alt1 – Putative alanine aminotransferase in Schizosaccharomyces pombe

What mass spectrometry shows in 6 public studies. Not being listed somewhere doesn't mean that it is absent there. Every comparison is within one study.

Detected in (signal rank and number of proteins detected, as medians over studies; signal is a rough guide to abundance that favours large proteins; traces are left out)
* cultured cells [no. 550 of 1800 (4 studies, 460 to 750)]

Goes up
* phosphate starvation for 12 h vs phosphate-replete medium, in culture medium of Schizosaccharomyces pombe cells grown in defined synthetic medium for 12 h: 2.8x (n=3)

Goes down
* thiamine (5 h, slp1 repression) vs 0 h, in fission yeast p41-nmt1:slp1 cells grown in EMM: 1.5x (n=4)
* thiamine (6 h, slp1 repression) vs 0 h, in fission yeast p41-nmt1:slp1 cells grown in EMM: 1.9x (n=4)
* phosphate-free medium for 24 h vs before starvation, in Schizosaccharomyces pombe whole-cell lysates: 1.3x